== Rattus norvegicus F10 (Coagulation factor X) ==

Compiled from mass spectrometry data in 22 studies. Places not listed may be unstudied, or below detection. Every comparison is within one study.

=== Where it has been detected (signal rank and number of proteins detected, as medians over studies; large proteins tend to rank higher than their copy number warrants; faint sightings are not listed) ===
* blood plasma: rank 120 of 230 (3 studies, 65 to 150)
* spinal cord: rank 2400 of 7100 (1 study)
* liver: rank 1800 of 3500 (7 studies, 1500 to 2400)
* heart: rank 2300 of 5500 (4 studies, 940 to 3800)
* right atrium: rank 2900 of 5700 (1 study)
* kidney: rank 3400 of 7600 (2 studies, 2600 to 4100)
* neurointermediate lobe of pituitary: rank 3300 of 7000 (1 study)
* left atrium: rank 3100 of 5600 (1 study)
* lung: rank 3700 of 7600 (2 studies, 3500 to 3800)
* right ventricle: rank 3600 of 5300 (1 study)

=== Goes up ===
* left ventricular myocardium of adult male Sprague-Dawley rats; 4 h after 13.5 min ischemia-reperfusion vs early time point, without preconditioning: 5.1x (n=8)
* liver of adult female Wistar rats; pregnancy (day 18 of gestation) vs non-pregnant: 1.7x (n=7)
* liver of rats; ZSF1 obese HFpEF vs WKY control: 1.6x (n=5)
* lung tissue of rats; 3 h after oleic acid vs before treatment: 6.2x (n=3)
* lung tissue of rats; 6 h after oleic acid vs before treatment: 5.5x (n=3)
* lung tissue of rats; 24 h after oleic acid vs before treatment: 1.7x (n=3)
* T10 spinal cord tissue of adult female rats; spinal cord injury vs sham-operated control: 8.9x (n=3)
* spinal cord of adult Sprague-Dawley rats; cryoapplication spinal cord injury site vs intact (15 h): 33x (n=2)

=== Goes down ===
* angiotumoroids of primary rat breast tumor cells co-cultured with adipose-derived microvascular fragments in low-attachment culture vs spheroids of rat adipose-derived microvascular fragments grown in low-attachment culture; angiotumoroid (tumor cells plus microvascular fragments) vs microvascular fragment spheroid: 1.8x (n=4)

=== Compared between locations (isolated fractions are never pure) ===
* femoral bone tissue of rats; defect callus with scaffold vs contralateral bone, non-diabetic rats, 21 days: 2.4x lower (n=4)
* heart tissue of rats; left atrium vs left ventricle: 2.1x higher (n=3)